## PLEOSDRAFT_1110655 PHB domain-containing protein, Pleurotus ostreatus

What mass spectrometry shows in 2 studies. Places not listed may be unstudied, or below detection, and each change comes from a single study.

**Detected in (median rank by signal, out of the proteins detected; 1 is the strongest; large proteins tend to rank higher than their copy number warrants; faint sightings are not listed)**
- cultured cells — no. 1300 of 3500 (2 studies, 720 to 1900)

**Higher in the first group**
- Pleurotus ostreatus mycelium grown in submerged culture; xylose only vs glucose only as carbon source: 6.5-fold (n=2)
- Pleurotus ostreatus mycelium grown in submerged culture; 30% glucose/70% xylose vs glucose only as carbon source: 3.6-fold (n=2)